== Zea mays ZEAMMB73_Zm00001d049179 O-methyltransferase ZRP4 ==

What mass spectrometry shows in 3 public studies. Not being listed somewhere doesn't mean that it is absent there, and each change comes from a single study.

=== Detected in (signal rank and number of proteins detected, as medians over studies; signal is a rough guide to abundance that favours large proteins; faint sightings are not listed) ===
- root (Zea mays with Herbaspirillum seropedicae) | #320 of 1000 (1 study)

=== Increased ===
- callus induced in culture from immature zygotic embryos of maize Tuxpeño VS-535 vs immature zygotic embryos of maize Tuxpeño VS-535; callus induced from immature embryo (one month) vs immature embryo: quantified only in Callus from immature (n=3)
- leaves of popcorn maize seedlings of the osmotic-tolerant inbred line 1824-2; PEG osmotic stress vs control in tolerant line: quantified only in Tolerant PEG (n=3)
- leaves of popcorn maize seedlings of the osmotic-sensitive inbred line 1877-3; PEG osmotic stress vs control in sensitive line: 8.2-fold (n=3)
- roots of maize seedlings (var. Dekalb 7815) grown in CaCl2 solution; Herbaspirillum seropedicae HRC54 inoculation vs uninoculated: 1.7-fold (n=3)